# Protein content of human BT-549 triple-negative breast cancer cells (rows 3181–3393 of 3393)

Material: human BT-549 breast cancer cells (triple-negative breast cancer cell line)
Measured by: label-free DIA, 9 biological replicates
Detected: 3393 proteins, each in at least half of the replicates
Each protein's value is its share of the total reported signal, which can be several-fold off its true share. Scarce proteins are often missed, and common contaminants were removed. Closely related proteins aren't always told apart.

| Symbol | Name | Abundance (ppm) |
| --- | --- | --- |
| HEXA | Beta-hexosaminidase subunit alpha | 3.3 |
| BCL2L1 | Bcl-2-like protein 1 | 3.3 |
| ITPR3 | Inositol 1,4,5-trisphosphate-gated calcium channel ITPR3 | 3.3 |
| SLC26A2 | Sulfate transporter | 3.3 |
| MISP | Mitotic interactor and substrate of PLK1 | 3.3 |
| NES | Nestin | 3.3 |
| FAM107B | Protein FAM107B | 3.3 |
| THAP12 | 52 kDa repressor of the inhibitor of the protein kinase | 3.3 |
| PPT1 | Palmitoyl-protein thioesterase 1 | 3.3 |
| CAVIN2 | Caveolae-associated protein 2 | 3.3 |
| PRXL2A | Peroxiredoxin-like 2A | 3.2 |
| PODXL | Podocalyxin | 3.2 |
| CSTF2T | Cleavage stimulation factor subunit 2 tau variant | 3.2 |
| SFXN3 | Sideroflexin-3 | 3.2 |
| FNDC3A | Fibronectin type-III domain-containing protein 3A | 3.2 |
| MPRIP | Myosin phosphatase Rho-interacting protein | 3.2 |
| WDR11 | WD repeat-containing protein 11 | 3.2 |
| HSD17B11 | Estradiol 17-beta-dehydrogenase 11 | 3.2 |
| CHEK1 | Serine/threonine-protein kinase Chk1 | 3.2 |
| GMPR | GMP reductase 1 | 3.2 |
| INTS3 | Integrator complex subunit 3 | 3.2 |
| SLC37A2 | Glucose-6-phosphate exchanger SLC37A2 | 3.2 |
| S100A3 | Protein S100-A3 | 3.2 |
| FRMD6 | FERM domain-containing protein 6 | 3.2 |
| ENPP1 | Ectonucleotide pyrophosphatase/phosphodiesterase family member 1 | 3.2 |
| FBP1 | Fructose-1,6-bisphosphatase 1 | 3.2 |
| CPOX | Oxygen-dependent coproporphyrinogen-III oxidase, mitochondrial | 3.2 |
| LAD1 | Ladinin-1 | 3.2 |
| PSMB10 | Proteasome subunit beta type-10 | 3.2 |
| GLUL | Glutamine synthetase | 3.2 |
| IQGAP3 | Ras GTPase-activating-like protein IQGAP3 | 3.2 |
| GALNT6 | Polypeptide N-acetylgalactosaminyltransferase 6 | 3.2 |
| IL18 | Interleukin-18 | 3.2 |
| COL17A1 | Collagen alpha-1(XVII) chain | 3.1 |
| ENDOD1 | Endonuclease domain-containing 1 protein | 3.1 |
| AGAP3 | Arf-GAP with GTPase, ANK repeat and PH domain-containing protein 3 | 3.1 |
| CPPED1 | Serine/threonine-protein phosphatase CPPED1 | 3.1 |
| SCPEP1 | Retinoid-inducible serine carboxypeptidase | 3.1 |
| ABCB10 | ATP-binding cassette sub-family B member 10, mitochondrial | 3.1 |
| MAEA | E3 ubiquitin-protein transferase MAEA | 3.1 |
| ABLIM1 | Actin-binding LIM protein 1 | 3.1 |
| DUSP23 | Dual specificity protein phosphatase 23 | 3.1 |
| CCDC9B | Coiled-coil domain-containing protein 9B | 3.1 |
| RPL22L1 | Ribosomal protein eL22-like | 3.1 |
| EML2 | Echinoderm microtubule-associated protein-like 2 | 3.1 |
| ACAD8 | Isobutyryl-CoA dehydrogenase, mitochondrial | 3.1 |
| CNOT2 | CCR4-NOT transcription complex subunit 2 | 3.1 |
| GPD1L | Glycerol-3-phosphate dehydrogenase 1-like protein | 3 |
| MAIP1 | m-AAA protease-interacting protein 1, mitochondrial | 3 |
| NT5DC3 | 5'-nucleotidase domain-containing protein 3 | 3 |
| ESAM | Endothelial cell-selective adhesion molecule | 3 |
| AASS | Alpha-aminoadipic semialdehyde synthase, mitochondrial | 3 |
| PLBD2 | Putative phospholipase B-like 2 | 3 |
| PARD6B | Partitioning defective 6 homolog beta | 3 |
| PLXNA1 | Plexin-A1 | 3 |
| PLAT | Tissue-type plasminogen activator | 3 |
| FNBP1 | Formin-binding protein 1 | 3 |
| CPVL | Probable serine carboxypeptidase CPVL | 3 |
| VPS13C | Intermembrane lipid transfer protein VPS13C | 3 |
| HSD17B8 | (3R)-3-hydroxyacyl-CoA dehydrogenase | 3 |
| CLIC3 | Chloride intracellular channel protein 3 | 3 |
| NFATC2 | Nuclear factor of activated T-cells, cytoplasmic 2 | 3 |
| TRIP12 | E3 ubiquitin-protein ligase TRIP12 | 3 |
| LANCL1 | Glutathione S-transferase LANCL1 | 3 |
| LRWD1 | Leucine-rich repeat and WD repeat-containing protein 1 | 3 |
| L1CAM | Neural cell adhesion molecule L1 | 3 |
| F3 | Tissue factor | 3 |
| RAB8B | Ras-related protein Rab-8B | 3 |
| KCTD3 | BTB/POZ domain-containing protein KCTD3 | 3 |
| ADIRF | Adipogenesis regulatory factor | 3 |
| ACADSB | Short/branched chain specific acyl-CoA dehydrogenase, mitochondrial | 3 |
| GLB1 | Beta-galactosidase | 2.9 |
| FYCO1 | FYVE and coiled-coil domain-containing protein 1 | 2.9 |
| VPS37B | Vacuolar protein sorting-associated protein 37B | 2.9 |
| TBC1D10A | TBC1 domain family member 10A | 2.9 |
| TANC1 | Protein TANC1 | 2.9 |
| PKP2 | Plakophilin-2 | 2.9 |
| BAIAP2 | BAR/IMD domain-containing adapter protein 2 | 2.9 |
| HMGN5 | High mobility group nucleosome-binding domain-containing protein 5 | 2.9 |
| TNIP1 | TNFAIP3-interacting protein 1 | 2.9 |
| FZD7 | Frizzled-7 | 2.9 |
| STRN3 | Striatin-3 | 2.9 |
| VSNL1 | Visinin-like protein 1 | 2.9 |
| ATP1B1 | Sodium/potassium-transporting ATPase subunit beta-1 | 2.9 |
| STXBP2 | Syntaxin-binding protein 2 | 2.9 |
| SORT1 | Sortilin | 2.9 |
| SLC12A4 | Solute carrier family 12 member 4 | 2.9 |
| GTF3C5 | General transcription factor 3C polypeptide 5 | 2.9 |
| PPP1R10 | Serine/threonine-protein phosphatase 1 regulatory subunit 10 | 2.9 |
| TTC38 | Tetratricopeptide repeat protein 38 | 2.9 |
| CD55 | Complement decay-accelerating factor | 2.9 |
| CDA | Cytidine deaminase | 2.8 |
| DIAPH3 | Protein diaphanous homolog 3 | 2.8 |
| PPL | Periplakin | 2.8 |
| GAMT | Guanidinoacetate N-methyltransferase | 2.8 |
| SERPINB9 | Serpin B9 | 2.8 |
| LYPLAL1 | Lysophospholipase-like protein 1 | 2.8 |
| IMPDH1 | Inosine-5'-monophosphate dehydrogenase 1 | 2.8 |
| AJUBA | LIM domain-containing protein ajuba | 2.8 |
| CRIM1 | Cysteine-rich motor neuron 1 protein | 2.8 |
| PKN1 | Serine/threonine-protein kinase N1 | 2.8 |
| TMT1A | Thiol S-methyltransferase TMT1A | 2.8 |
| PDLIM4 | PDZ and LIM domain protein 4 | 2.8 |
| MCCC1 | Methylcrotonoyl-CoA carboxylase subunit alpha, mitochondrial | 2.8 |
| AGL | Glycogen debranching enzyme | 2.8 |
| TRIM16 | Tripartite motif-containing protein 16 | 2.8 |
| LSR | Lipolysis-stimulated lipoprotein receptor | 2.8 |
| NUB1 | NEDD8 ultimate buster 1 | 2.8 |
| EVPL | Envoplakin | 2.8 |
| PPAN | Suppressor of SWI4 1 homolog | 2.7 |
| GSTT2/GSTT2B | Glutathione S-transferase theta-2 | 2.7 |
| RAB11FIP5 | Rab11 family-interacting protein 5 | 2.7 |
| SIRT5 | NAD-dependent protein deacylase sirtuin-5, mitochondrial | 2.7 |
| TRIM29 | Tripartite motif-containing protein 29 | 2.7 |
| EPDR1 | Mammalian ependymin-related protein 1 | 2.7 |
| YARS2 | Tyrosine--tRNA ligase, mitochondrial | 2.7 |
| TSC2 | Tuberin | 2.7 |
| TRMT1L | tRNA (guanine(27)-N(2))-dimethyltransferase | 2.7 |
| ISOC1 | Isochorismatase domain-containing protein 1 | 2.7 |
| RAB11FIP1 | Rab11 family-interacting protein 1 | 2.7 |
| DLGAP5 | Disks large-associated protein 5 | 2.7 |
| WDR48 | WD repeat-containing protein 48 | 2.7 |
| MAOA | Amine oxidase [flavin-containing] A | 2.7 |
| PYCARD | Apoptosis-associated speck-like protein containing a CARD | 2.7 |
| GALE | UDP-glucose 4-epimerase | 2.7 |
| AQR | RNA helicase aquarius | 2.6 |
| UNC13D | Protein unc-13 homolog D | 2.6 |
| MAPKAPK2 | MAP kinase-activated protein kinase 2 | 2.6 |
| SLC4A1AP | Kanadaptin | 2.6 |
| C3 | Complement C3 | 2.6 |
| DHRS4 | Dehydrogenase/reductase SDR family member 4 | 2.6 |
| ZFP91 | E3 ubiquitin-protein ligase ZFP91 | 2.6 |
| RETSAT | All-trans-retinol 13,14-reductase | 2.6 |
| RAC2 | Ras-related C3 botulinum toxin substrate 2 | 2.6 |
| IRF6 | Interferon regulatory factor 6 | 2.6 |
| TXLNG | Gamma-taxilin | 2.6 |
| PAK4 | Serine/threonine-protein kinase PAK 4 | 2.6 |
| ZNF185 | Zinc finger protein 185 | 2.6 |
| KMT2A | Histone-lysine N-methyltransferase 2A | 2.6 |
| ACSS2 | Acetyl-coenzyme A synthetase, cytoplasmic | 2.6 |
| PTPRJ | Receptor-type tyrosine-protein phosphatase eta | 2.6 |
| ESRP2 | Epithelial splicing regulatory protein 2 | 2.6 |
| PACS1 | Phosphofurin acidic cluster sorting protein 1 | 2.6 |
| MFN2 | Mitofusin-2 | 2.6 |
| SPTLC2 | Serine palmitoyltransferase 2 | 2.5 |
| FMNL1 | Formin-like protein 1 | 2.5 |
| AAMP | Angio-associated migratory cell protein | 2.5 |
| HYI | Putative hydroxypyruvate isomerase | 2.5 |
| TP53I3 | Quinone oxidoreductase PIG3 | 2.5 |
| SSH3 | Protein phosphatase Slingshot homolog 3 | 2.5 |
| METAP2 | Methionine aminopeptidase 2 | 2.5 |
| ROR1 | Inactive tyrosine-protein kinase transmembrane receptor ROR1 | 2.5 |
| AARS2 | Alanine--tRNA ligase, mitochondrial | 2.5 |
| ITGB5 | Integrin beta-5 | 2.5 |
| CD74 | HLA class II histocompatibility antigen gamma chain | 2.5 |
| BCAS2 | Pre-mRNA-splicing factor SPF27 | 2.5 |
| ADD3 | Gamma-adducin | 2.5 |
| SMURF2 | E3 ubiquitin-protein ligase SMURF2 | 2.4 |
| ALG9 | Alpha-1,2-mannosyltransferase ALG9 | 2.4 |
| SARS2 | Serine--tRNA ligase, mitochondrial | 2.4 |
| KIRREL1 | Kin of IRRE-like protein 1 | 2.4 |
| TACC2 | Transforming acidic coiled-coil-containing protein 2 | 2.4 |
| ARHGDIB | Rho GDP-dissociation inhibitor 2 | 2.4 |
| FUT8 | Alpha-(1,6)-fucosyltransferase | 2.4 |
| AVEN | Cell death regulator Aven | 2.4 |
| DHRS7B | Dehydrogenase/reductase SDR family member 7B | 2.3 |
| LGALS3BP | Galectin-3-binding protein | 2.3 |
| SMARCE1 | SWI/SNF-related matrix-associated actin-dependent regulator of chromatin subfamily E member 1 | 2.3 |
| TLN2 | Talin-2 | 2.3 |
| HTRA1 | Serine protease HTRA1 | 2.3 |
| USP19 | Ubiquitin carboxyl-terminal hydrolase 19 | 2.3 |
| DPYSL3 | Dihydropyrimidinase-related protein 3 | 2.3 |
| TNS4 | Tensin-4 | 2.3 |
| TNFAIP2 | Tumor necrosis factor alpha-induced protein 2 | 2.2 |
| ATG5 | Autophagy protein 5 | 2.2 |
| BAG5 | BAG family molecular chaperone regulator 5 | 2.2 |
| RB1 | Retinoblastoma-associated protein | 2.2 |
| RBM47 | RNA-binding protein 47 | 2.2 |
| SMG9 | Nonsense-mediated mRNA decay factor SMG9 | 2.2 |
| ADAM15 | Disintegrin and metalloproteinase domain-containing protein 15 | 2.2 |
| EPPK1 | Epiplakin | 2.1 |
| DHODH | Dihydroorotate dehydrogenase (quinone), mitochondrial | 2.1 |
| AKAP13 | A-kinase anchor protein 13 | 2.1 |
| TLE3 | Transducin-like enhancer protein 3 | 2 |
| YY1 | Transcriptional repressor protein YY1 | 2 |
| BAZ2A | Bromodomain adjacent to zinc finger domain protein 2A | 2 |
| PHF3 | PHD finger protein 3 | 1.9 |
| USP47 | Ubiquitin carboxyl-terminal hydrolase 47 | 1.9 |
| NCOR1 | Nuclear receptor corepressor 1 | 1.9 |
| LIMCH1 | LIM and calponin homology domains-containing protein 1 | 1.9 |
| ALDH6A1 | Methylmalonate-semialdehyde/malonate-semialdehyde dehydrogenase [acylating], mitochondrial | 1.8 |
| SAAL1 | Protein SAAL1 | 1.7 |
| XAB2 | Pre-mRNA-splicing factor SYF1 | 1.7 |
| PJA2 | E3 ubiquitin-protein ligase Praja-2 | 1.7 |
| ASAP1 | Arf-GAP with SH3 domain, ANK repeat and PH domain-containing protein 1 | 1.7 |
| GHDC | GH3 domain-containing protein | 1.6 |
| BCL9L | B-cell CLL/lymphoma 9-like protein | 1.6 |
| EML3 | Echinoderm microtubule-associated protein-like 3 | 1.6 |
| AATF | Protein AATF | 1.6 |
| ZFYVE1 | Zinc finger FYVE domain-containing protein 1 | 1.5 |
| SNTB1 | Beta-1-syntrophin | 1.5 |
| ACAP2 | Arf-GAP with coiled-coil, ANK repeat and PH domain-containing protein 2 | 1.4 |
| ASPSCR1 | Tether containing UBX domain for GLUT4 | 1.3 |
| MED1 | Mediator of RNA polymerase II transcription subunit 1 | 1.3 |
| PIP4K2B | Phosphatidylinositol 5-phosphate 4-kinase type-2 beta | 1.2 |
| IRF2BPL | Probable E3 ubiquitin-protein ligase IRF2BPL | 1.2 |
| NEMF | Ribosome quality control complex subunit NEMF | 1.1 |
| SMAD1 | Mothers against decapentaplegic homolog 1 | 0.95 |
| GPATCH8 | G patch domain-containing protein 8 | 0.91 |
| RIOK2 | Serine/threonine-protein kinase RIO2 | 0.91 |
| RASAL2 | Ras GTPase-activating protein nGAP | 0.84 |
| UTP6 | U3 small nucleolar RNA-associated protein 6 homolog | 0.78 |
| NFIB | Nuclear factor 1 B-type | 0.76 |